cbfb Core-binding factor subunit beta in Danio rerio [A0A140LGT1]

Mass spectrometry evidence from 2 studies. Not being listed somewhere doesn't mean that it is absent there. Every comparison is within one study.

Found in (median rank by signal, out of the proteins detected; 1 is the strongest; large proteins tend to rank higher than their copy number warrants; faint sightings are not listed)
PAC2 cells: no. 850 of 6400 (1 study)

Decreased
day 28 (late stationary phase) vs day 4 (early exponential phase) — zebrafish PAC2 embryonic cell line cultured cells — 1.6x (n=3)
day 18 (early stationary phase) vs day 7 (mid-exponential phase) — zebrafish PAC2 embryonic cell line cultured cells — 1.5x (n=3)

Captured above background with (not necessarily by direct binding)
telomeric TTAGGG bait pull-down vs scrambled bait pull-down — nuclear extract of zebrafish BRF41 fibroblast cells — 56x (n=4, technical repeats)